# Mus musculus MyoD family inhibitor domain-containing protein (Mdfic)

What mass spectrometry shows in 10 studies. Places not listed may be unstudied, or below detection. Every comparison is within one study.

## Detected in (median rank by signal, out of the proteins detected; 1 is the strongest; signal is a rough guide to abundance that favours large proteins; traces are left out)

  glomerulus	#3400 of 6300 (1 study)
  spinal cord macrophages	#4300 of 8400 (1 study)
  kidney glomerulus	#4700 of 8800 (1 study)
  bone marrow-derived macrophages	#4300 of 7100 (2 studies, 3000 to 5600)
  muscle stem cells	#4700 of 6900 (1 study)
  lung	#6300 of 9700 (1 study)
  hepatoma cells	#6000 of 8600 (1 study)

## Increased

  methyl beta-cyclodextrin (24 h) vs vehicle, in membrane fraction of bone marrow cells from INR leukemic mice cultured ex vivo: 1.6× (n=3)
  Compound 27 Elovl1 inhibitor (7 days) vs vehicle, in membrane fraction of bone marrow cells from INR leukemic mice co-cultured with bone marrow endothelial cells: 1.6× (n=3)
  Elp3 knockout vs control, both with 50 nM rapamycin, in mouse EPP2 pancreatic cancer cells with doxycycline-induced Cas9: quantified only in Elp3 KO rapamycin (n=5)

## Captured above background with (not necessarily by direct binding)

  hydroxylamine-treated vs no-hydroxylamine control, LPS-stimulated cells, in acyl-biotin exchange pull-downs from immortalized mouse bone marrow-derived macrophages: quantified only in LPS HA+ (n=3)